# MAP4 Microtubule-associated protein in Felis catus

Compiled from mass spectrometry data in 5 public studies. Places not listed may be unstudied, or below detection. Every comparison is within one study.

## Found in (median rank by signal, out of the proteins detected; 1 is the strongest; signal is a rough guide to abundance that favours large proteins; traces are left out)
renal cortex	rank 74 of 2600 (1 study)
renal medulla	rank 250 of 2400 (1 study)
heart	rank 260 of 530 (1 study)
brain	rank 530 of 1300 (1 study)
connective tissue	rank 640 of 1800 (1 study)
oocytes	rank 920 of 3200 (1 study)
skeletal muscle	rank 800 of 2100 (1 study)